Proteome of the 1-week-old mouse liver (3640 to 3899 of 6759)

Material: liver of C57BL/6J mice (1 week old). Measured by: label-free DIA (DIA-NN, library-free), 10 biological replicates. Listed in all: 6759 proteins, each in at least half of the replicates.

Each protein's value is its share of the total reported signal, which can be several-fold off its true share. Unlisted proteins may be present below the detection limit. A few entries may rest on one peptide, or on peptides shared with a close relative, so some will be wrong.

| symbol | protein | amount (ppm) | detected in |
| --- | --- | --- | --- |
| Nat8f2 | N-acetyltransferase family 8 member 2 | 17 | 8/10 |
| Mta1 | Metastasis-associated protein MTA1 | 17 | 10/10 |
| Cog5 | Conserved oligomeric Golgi complex subunit 5 | 17 | 10/10 |
| Golph3 | Golgi phosphoprotein 3 | 17 | 10/10 |
| Pde2a | cGMP-dependent 3',5'-cyclic phosphodiesterase | 17 | 10/10 |
| Brox | BRO1 domain-containing protein BROX | 17 | 10/10 |
| Atp2a1 | Sarcoplasmic/endoplasmic reticulum calcium ATPase 1 | 17 | 5/10 |
| Fcsk | L-fucose kinase | 17 | 10/10 |
| Cwf19l1 | CWF19-like protein 1 | 17 | 10/10 |
| Mrps33 | Small ribosomal subunit protein mS33 | 17 | 10/10 |
| Lage3 | EKC/KEOPS complex subunit Lage3 | 17 | 9/10 |
| Cdc123 | Translation initiation factor eIF2 assembly protein | 17 | 10/10 |
| Polr2i | DNA-directed RNA polymerase II subunit RPB9 | 17 | 10/10 |
| Prpf38b | Pre-mRNA-splicing factor 38B | 17 | 10/10 |
| Ogt | UDP-N-acetylglucosamine--peptide N-acetylglucosaminyltransferase 110 kDa subunit | 17 | 10/10 |
| C1s1 | Complement C1s-1 subcomponent | 17 | 10/10 |
| Ciao1 | Probable cytosolic iron-sulfur protein assembly protein CIAO1 | 17 | 10/10 |
| Rabac1 | Prenylated Rab acceptor protein 1 | 17 | 8/10 |
| Dnajc12 | DnaJ homolog subfamily C member 12 | 17 | 10/10 |
| Nup35 | Nucleoporin NUP35 | 17 | 10/10 |
| Mrpl48 | Large ribosomal subunit protein mL48 | 17 | 10/10 |
| Tmem230 | Transmembrane protein 230 | 17 | 10/10 |
| Paox | Peroxisomal N(1)-acetyl-spermine/spermidine oxidase | 17 | 10/10 |
| Wnk3 | Serine/threonine-protein kinase WNK3 | 17 | 9/10 |
| Map7d1 | MAP7 domain-containing protein 1 | 17 | 10/10 |
| Irgq | Immunity-related GTPase family Q protein | 17 | 10/10 |
| Fhl3 | Four and a half LIM domains protein 3 | 17 | 10/10 |
| Nup54 | Nuclear pore complex protein Nup54 | 17 | 10/10 |
| Uck1 | Uridine-cytidine kinase 1 | 17 | 10/10 |
| Camk1 | Calcium/calmodulin-dependent protein kinase type 1 | 17 | 10/10 |
| Ptpn23 | Tyrosine-protein phosphatase non-receptor type 23 | 17 | 10/10 |
| Ppp1r12a | Protein phosphatase 1 regulatory subunit 12A | 17 | 10/10 |
| Grsf1 | G-rich sequence factor 1 | 17 | 10/10 |
| Ldlr | Low-density lipoprotein receptor | 17 | 10/10 |
| Plod3 | Multifunctional procollagen lysine hydroxylase and glycosyltransferase LH3 | 17 | 10/10 |
| Dctn6 | Dynactin subunit 6 | 17 | 9/10 |
| Idnk | Probable gluconokinase | 17 | 10/10 |
| Cask | Peripheral plasma membrane protein CASK | 17 | 10/10 |
| Ldhd | Probable D-lactate dehydrogenase, mitochondrial | 17 | 10/10 |
| Ehbp1l1 | EH domain-binding protein 1-like protein 1 | 17 | 10/10 |
| Trabd | TraB domain-containing protein | 17 | 10/10 |
| Gnaq | Guanine nucleotide-binding protein G(q) subunit alpha | 17 | 10/10 |
| Ogfod3 | 2-oxoglutarate and iron-dependent oxygenase domain-containing protein 3 | 17 | 10/10 |
| Smc4 | Structural maintenance of chromosomes protein 4 | 17 | 10/10 |
| Hint3 | Adenosine 5'-monophosphoramidase HINT3 | 17 | 10/10 |
| Rnf181 | E3 ubiquitin-protein ligase RNF181 | 17 | 10/10 |
| Pycard | Apoptosis-associated speck-like protein containing a CARD | 17 | 10/10 |
| Prelp | Prolargin | 17 | 10/10 |
| Fhip2a | FHF complex subunit HOOK interacting protein 2A | 17 | 10/10 |
| Tmem256 | Transmembrane protein 256 | 17 | 10/10 |
| Mvd | Diphosphomevalonate decarboxylase | 17 | 10/10 |
| Hnrnph3 | Heterogeneous nuclear ribonucleoprotein H3 | 17 | 10/10 |
| Polr2e | DNA-directed RNA polymerases I, II, and III subunit RPABC1 | 17 | 10/10 |
| Seh1l | Nucleoporin SEH1 | 17 | 10/10 |
| Cryzl1 | Quinone oxidoreductase-like protein 1 | 17 | 10/10 |
| Sec11c | Signal peptidase complex catalytic subunit SEC11C | 17 | 10/10 |
| Ttc1 | Tetratricopeptide repeat protein 1 | 17 | 10/10 |
| Tspan9 | Tetraspanin-9 | 17 | 10/10 |
| Plcg2 | 1-phosphatidylinositol 4,5-bisphosphate phosphodiesterase gamma-2 | 17 | 10/10 |
| Skic3 | Superkiller complex protein 3 | 17 | 10/10 |
| Chkb | Choline/ethanolamine kinase | 17 | 10/10 |
| Ppp3r1 | Calcineurin subunit B type 1 | 16 | 10/10 |
| Sdf4 | 45 kDa calcium-binding protein | 16 | 10/10 |
| Arhgap21 | Rho GTPase-activating protein 21 | 16 | 9/10 |
| Cmah | Cytidine monophosphate-N-acetylneuraminic acid hydroxylase | 16 | 10/10 |
| Pex3 | Peroxisomal biogenesis factor 3 | 16 | 10/10 |
| Pelp1 | Proline-, glutamic acid- and leucine-rich protein 1 | 16 | 10/10 |
| Itgb3 | Integrin beta-3 | 16 | 10/10 |
| Ears2 | Nondiscriminating glutamyl-tRNA synthetase EARS2, mitochondrial | 16 | 10/10 |
| Xpo5 | Exportin-5 | 16 | 10/10 |
| Hbb-y | Hemoglobin subunit epsilon-Y2 | 16 | 7/10 |
| Ube3c | Ubiquitin-protein ligase E3C | 16 | 10/10 |
| Mpv17 | Mitochondrial inner membrane protein Mpv17 | 16 | 10/10 |
| Slc43a1 | Large neutral amino acids transporter small subunit 3 | 16 | 9/10 |
| Gopc | Golgi-associated PDZ and coiled-coil motif-containing protein | 16 | 10/10 |
| Arhgef6 | Rho guanine nucleotide exchange factor 6 | 16 | 10/10 |
| Swap70 | Switch-associated protein 70 | 16 | 10/10 |
| Slc25a23 | Mitochondrial adenyl nucleotide antiporter SLC25A23 | 16 | 10/10 |
| Ptk7 | Inactive tyrosine-protein kinase 7 | 16 | 10/10 |
| Thy1 | Thy-1 membrane glycoprotein | 16 | 10/10 |
| Usp3 | Ubiquitin carboxyl-terminal hydrolase 3 | 16 | 8/10 |
| Prkaca | cAMP-dependent protein kinase catalytic subunit alpha | 16 | 10/10 |
| Slc25a25 | Mitochondrial adenyl nucleotide antiporter SLC25A25 | 16 | 10/10 |
| Cadm1 | Cell adhesion molecule 1 | 16 | 10/10 |
| Spg7 | Mitochondrial inner membrane m-AAA protease component paraplegin | 16 | 10/10 |
| Sdf2 | Stromal cell-derived factor 2 | 16 | 10/10 |
| Trappc6b | Trafficking protein particle complex subunit 6B | 16 | 10/10 |
| Ppp1cc | Serine/threonine-protein phosphatase PP1-gamma catalytic subunit | 16 | 10/10 |
| Actr10 | Actin-related protein 10 | 16 | 10/10 |
| Tfip11 | Tuftelin-interacting protein 11 | 16 | 10/10 |
| Gnl1 | Guanine nucleotide-binding protein-like 1 | 16 | 10/10 |
| Git1 | ARF GTPase-activating protein GIT1 | 16 | 10/10 |
| Ovca2 | Esterase OVCA2 | 16 | 10/10 |
| Kct2 | Keratinocyte-associated transmembrane protein 2 | 16 | 9/10 |
| Slc2a9 | Solute carrier family 2, facilitated glucose transporter member 9 | 16 | 10/10 |
| Lrrc57 | Leucine-rich repeat-containing protein 57 | 16 | 10/10 |
| Timm29 | Mitochondrial import inner membrane translocase subunit Tim29 | 16 | 10/10 |
| Srp19 | Signal recognition particle 19 kDa protein | 16 | 10/10 |
| Arhgap25 | Rho GTPase-activating protein 25 | 16 | 10/10 |
| Mrfap1 | MORF4 family-associated protein 1 | 16 | 10/10 |
| Trmt5 | tRNA (guanine(37)-N(1))-methyltransferase | 16 | 10/10 |
| Lias | Lipoyl synthase, mitochondrial | 16 | 10/10 |
| Dock1 | Dedicator of cytokinesis protein 1 | 16 | 10/10 |
| Map7 | Ensconsin | 16 | 10/10 |
| Rab30 | Ras-related protein Rab-30 | 16 | 10/10 |
| Wipi2 | WD repeat domain phosphoinositide-interacting protein 2 | 16 | 9/10 |
| Ccdc6 | Coiled-coil domain-containing protein 6 | 16 | 10/10 |
| Atpaf1 | ATP synthase mitochondrial F1 complex assembly factor 1 | 16 | 10/10 |
| Vnn1 | Pantetheinase | 16 | 10/10 |
| Tysnd1 | Peroxisomal leader peptide-processing protease | 16 | 10/10 |
| Cnot7 | CCR4-NOT transcription complex subunit 7 | 16 | 8/10 |
| Slc44a2 | Choline transporter-like protein 2 | 16 | 10/10 |
| Clip1 | CAP-Gly domain-containing linker protein 1 | 16 | 10/10 |
| Ccdc93 | Coiled-coil domain-containing protein 93 | 16 | 10/10 |
| Gm56451 | Predicted gene, 56451 | 16 | 8/10 |
| Cdc23 | Cell division cycle protein 23 homolog | 16 | 10/10 |
| Nanp | N-acylneuraminate-9-phosphatase | 16 | 10/10 |
| Nop2 | 28S rRNA (cytosine-C(5))-methyltransferase | 16 | 10/10 |
| Itch | E3 ubiquitin-protein ligase Itchy | 16 | 10/10 |
| Lims2 | LIM and senescent cell antigen-like-containing domain protein 2 | 16 | 10/10 |
| Brd4 | Bromodomain-containing protein 4 | 16 | 10/10 |
| Epb41l5 | Band 4.1-like protein 5 | 16 | 10/10 |
| Rptn | Repetin | 16 | 10/10 |
| Htatsf1 | 17S U2 SnRNP complex component HTATSF1 | 16 | 10/10 |
| Cyp2a4 | Cytochrome P450 2A4 | 16 | 10/10 |
| Pitpnc1 | Cytoplasmic phosphatidylinositol transfer protein 1 | 16 | 10/10 |
| Cmc2 | COX assembly mitochondrial protein 2 homolog | 16 | 10/10 |
| Rfc4 | Replication factor C subunit 4 | 16 | 10/10 |
| Ikbkb | Inhibitor of nuclear factor kappa-B kinase subunit beta | 16 | 10/10 |
| B4galt1 | Beta-1,4-galactosyltransferase 1 | 16 | 10/10 |
| Pik3r1 | Phosphatidylinositol 3-kinase regulatory subunit alpha | 16 | 10/10 |
| Rock1 | Rho-associated protein kinase 1 | 16 | 10/10 |
| Vps26c | Vacuolar protein sorting-associated protein 26C | 16 | 10/10 |
| Acap2 | Arf-GAP with coiled-coil, ANK repeat and PH domain-containing protein 2 | 16 | 10/10 |
| Tns3 | Tensin-3 | 16 | 10/10 |
| Ddx3y | ATP-dependent RNA helicase DDX3Y | 16 | 6/10 |
| Dtd1 | D-aminoacyl-tRNA deacylase 1 | 16 | 10/10 |
| Gtf3c4 | General transcription factor 3C polypeptide 4 | 16 | 10/10 |
| Fam91a1 | Protein FAM91A1 | 16 | 10/10 |
| Bpgm | Bisphosphoglycerate mutase | 16 | 10/10 |
| Aox4 | Aldehyde oxidase 4 | 16 | 6/10 |
| Dnmt3a | DNA (cytosine-5)-methyltransferase 3A | 16 | 10/10 |
| Fmr1 | Fragile X messenger ribonucleoprotein 1 | 16 | 10/10 |
| Nufip2 | FMR1-interacting protein NUFIP2 | 16 | 10/10 |
| Rnf113a2 | Ring finger protein 113A2 | 16 | 10/10 |
| Ado | 2-aminoethanethiol dioxygenase | 16 | 10/10 |
| Rab43 | Ras-related protein Rab-43 | 16 | 10/10 |
| Nup107 | Nuclear pore complex protein Nup107 | 16 | 10/10 |
| Abhd10 | Palmitoyl-protein thioesterase ABHD10, mitochondrial | 16 | 10/10 |
| Trappc2l | Trafficking protein particle complex subunit 2-like protein | 16 | 9/10 |
| Pofut2 | GDP-fucose protein O-fucosyltransferase 2 | 16 | 10/10 |
| Washc3 | WASH complex subunit 3 | 16 | 10/10 |
| Eif4g3 | Eukaryotic translation initiation factor 4 gamma 3 | 16 | 10/10 |
| Epb41l1 | Band 4.1-like protein 1 | 16 | 10/10 |
| Ergic2 | Endoplasmic reticulum-Golgi intermediate compartment protein 2 | 16 | 10/10 |
| Vps28 | Vacuolar protein sorting-associated protein 28 homolog | 16 | 10/10 |
| Txndc9 | Thioredoxin domain-containing protein 9 | 16 | 10/10 |
| Cggbp1 | CGG triplet repeat-binding protein 1 | 16 | 10/10 |
| Slc30a1 | Proton-coupled zinc antiporter SLC30A1 | 16 | 10/10 |
| Engase | Cytosolic endo-beta-N-acetylglucosaminidase | 16 | 10/10 |
| Arhgap18 | Rho GTPase-activating protein 18 | 16 | 10/10 |
| Nck2 | Cytoplasmic protein NCK2 | 16 | 10/10 |
| Col6a1 | Collagen alpha-1(VI) chain | 16 | 10/10 |
| Akap8 | A-kinase anchor protein 8 | 16 | 10/10 |
| Ndufaf7 | Protein arginine methyltransferase NDUFAF7, mitochondrial | 16 | 10/10 |
| Vac14 | Protein VAC14 homolog | 16 | 10/10 |
| Serpinf1 | Pigment epithelium-derived factor | 16 | 10/10 |
| Mug1 | Murinoglobulin-1 | 15 | 10/10 |
| Prkar2b | cAMP-dependent protein kinase type II-beta regulatory subunit | 15 | 9/10 |
| Rabgap1l | Rab GTPase-activating protein 1-like | 15 | 10/10 |
| Dctn4 | Dynactin subunit 4 | 15 | 10/10 |
| Lcmt1 | Leucine carboxyl methyltransferase 1 | 15 | 10/10 |
| Rfc2 | Replication factor C subunit 2 | 15 | 10/10 |
| Fbxo6 | F-box only protein 6 | 15 | 10/10 |
| Ncan | Neurocan core protein | 15 | 6/10 |
| Spart | Spartin | 15 | 10/10 |
| Pigw | Glucosaminyl-phosphatidylinositol-acyltransferase PIGW | 15 | 8/10 |
| Msi2 | RNA-binding protein Musashi homolog 2 | 15 | 10/10 |
| Litaf | Lipopolysaccharide-induced tumor necrosis factor-alpha factor homolog | 15 | 10/10 |
| Ckap5 | Cytoskeleton-associated protein 5 | 15 | 10/10 |
| Rcsd1 | CapZ-interacting protein | 15 | 10/10 |
| Acot9 | Acyl-coenzyme A thioesterase 9, mitochondrial | 15 | 10/10 |
| Plpp1 | Phospholipid phosphatase 1 | 15 | 9/10 |
| Mcmbp | Mini-chromosome maintenance complex-binding protein | 15 | 10/10 |
| Thyn1 | Thymocyte nuclear protein 1 | 15 | 10/10 |
| Nes | Nestin | 15 | 10/10 |
| Gm10490 | Predicted gene 10490 | 15 | 9/10 |
| Mif4gd | MIF4G domain-containing protein | 15 | 10/10 |
| Ca8 | Carbonic anhydrase-related protein | 15 | 10/10 |
| Eif4e2 | Eukaryotic translation initiation factor 4E type 2 | 15 | 10/10 |
| Vps18 | Vacuolar protein sorting-associated protein 18 homolog | 15 | 10/10 |
| Pdk4 | [Pyruvate dehydrogenase (acetyl-transferring)] kinase isozyme 4, mitochondrial | 15 | 10/10 |
| Zfr | Zinc finger RNA-binding protein | 15 | 10/10 |
| Trappc8 | Trafficking protein particle complex 8 | 15 | 10/10 |
| Gemin5 | Gem-associated protein 5 | 15 | 10/10 |
| Usp24 | Ubiquitin carboxyl-terminal hydrolase 24 | 15 | 10/10 |
| Dennd4c | DENN domain-containing protein 4C | 15 | 10/10 |
| Cyp2c40 | Cytochrome P450 2C40 | 15 | 8/10 |
| Trip4 | Activating signal cointegrator 1 | 15 | 10/10 |
| Aqp11 | Aquaporin-11 | 15 | 6/10 |
| Gtpbp4 | GTP-binding protein 4 | 15 | 10/10 |
| Chmp2b | Charged multivesicular body protein 2b | 15 | 10/10 |
| Itga2b | Integrin alpha-IIb | 15 | 10/10 |
| Coq5 | 2-methoxy-6-polyprenyl-1,4-benzoquinol methylase, mitochondrial | 15 | 10/10 |
| Pfn2 | Profilin-2 | 15 | 10/10 |
| Rps6kb1 | Ribosomal protein S6 kinase beta-1 | 15 | 10/10 |
| Pip5k1c | Phosphatidylinositol 4-phosphate 5-kinase type-1 gamma | 15 | 10/10 |
| Ube2g1 | Ubiquitin-conjugating enzyme E2 G1 | 15 | 10/10 |
| Scamp1 | Secretory carrier-associated membrane protein 1 | 15 | 10/10 |
| Cd2bp2 | CD2 antigen cytoplasmic tail-binding protein 2 | 15 | 10/10 |
| Polr2c | DNA-directed RNA polymerase II subunit RPB3 | 15 | 10/10 |
| Cnot9 | CCR4-NOT transcription complex subunit 9 | 15 | 10/10 |
| Ccdc190 | Coiled-coil domain-containing protein 190 | 15 | 5/10 |
| Cideb | Lipid transferase CIDEB | 15 | 9/10 |
| Pnpla8 | Calcium-independent phospholipase A2-gamma | 15 | 10/10 |
| Ccdc167 | Coiled-coil domain-containing protein 167 | 15 | 10/10 |
| Cybc1 | Cytochrome b-245 chaperone 1 | 15 | 10/10 |
| Helz2 | 3'-5' exoribonuclease HELZ2 | 15 | 10/10 |
| Arid1a | AT-rich interactive domain-containing protein 1A | 15 | 10/10 |
| Dip2b | Disco-interacting protein 2 homolog B | 15 | 10/10 |
| Rabggtb | Geranylgeranyl transferase type-2 subunit beta | 15 | 10/10 |
| Chchd5 | Coiled-coil-helix-coiled-coil-helix domain-containing protein 5 | 15 | 9/10 |
| Dock7 | Dedicator of cytokinesis protein 7 | 15 | 10/10 |
| Nup133 | Nuclear pore complex protein Nup133 | 15 | 10/10 |
| Gls | Glutaminase kidney isoform, mitochondrial | 15 | 10/10 |
| Prkca | Protein kinase C alpha type | 15 | 10/10 |
| Washc4 | WASH complex subunit 4 | 15 | 10/10 |
| Ccdc90b | Coiled-coil domain-containing protein 90B, mitochondrial | 15 | 10/10 |
| Eif2b1 | Translation initiation factor eIF2B subunit alpha | 15 | 10/10 |
| Gcc1 | GRIP and coiled-coil domain-containing protein 1 | 15 | 10/10 |
| Dnajb12 | DnaJ homolog subfamily B member 12 | 15 | 10/10 |
| Npr2 | Atrial natriuretic peptide receptor 2 | 15 | 7/10 |
| Aldh18a1 | Delta-1-pyrroline-5-carboxylate synthase | 15 | 10/10 |
| Flvcr2 | Choline/ethanolamine transporter FLVCR2 | 15 | 8/10 |
| Dpy19l1 | Protein C-mannosyl-transferase DPY19L1 | 15 | 10/10 |
| Smarcb1 | SWI/SNF-related matrix-associated actin-dependent regulator of chromatin subfamily B member 1 | 15 | 10/10 |
| Tor1a | Torsin-1A | 15 | 10/10 |
| Nbr1 | Next to BRCA1 gene 1 protein | 15 | 10/10 |
| Ptprj | Receptor-type tyrosine-protein phosphatase eta | 15 | 10/10 |
| Rabgef1 | Rab5 GDP/GTP exchange factor | 15 | 10/10 |
| Top2a | DNA topoisomerase 2-alpha | 15 | 10/10 |
| Rmdn2 | Regulator of microtubule dynamics protein 2 | 15 | 10/10 |
| Vps33a | Vacuolar protein sorting-associated protein 33A | 15 | 10/10 |
| Grcc10 | Protein C10 | 15 | 10/10 |
| Mprip | Myosin phosphatase Rho-interacting protein | 15 | 10/10 |
| Fdx2 | Ferredoxin-2, mitochondrial | 15 | 8/10 |
| Ube2d2b | Ubiquitin-conjugating enzyme E2 D2B | 15 | 5/10 |
| Slc38a4 | Sodium-coupled neutral amino acid transporter 4 | 15 | 9/10 |
| Abcg5 | ATP-binding cassette sub-family G member 5 | 15 | 10/10 |
| Tmem86b | Lysoplasmalogenase TMEM86B | 15 | 9/10 |
| Ubqln4 | Ubiquilin-4 | 15 | 10/10 |
| Ldlrap1 | Low density lipoprotein receptor adapter protein 1 | 15 | 10/10 |
| Cpd | Carboxypeptidase D | 15 | 10/10 |
| Il16 | Pro-interleukin-16 | 15 | 10/10 |
| Nup58 | Nucleoporin p58/p45 | 15 | 10/10 |
| Hk3 | Hexokinase-3 | 15 | 10/10 |
| Map1lc3b | Microtubule-associated protein 1 light chain 3 beta | 15 | 10/10 |
| Diablo | Diablo IAP-binding mitochondrial protein | 15 | 9/10 |
| Vps52 | Vacuolar protein sorting-associated protein 52 homolog | 15 | 10/10 |
| Anapc2 | Anaphase-promoting complex subunit 2 | 15 | 10/10 |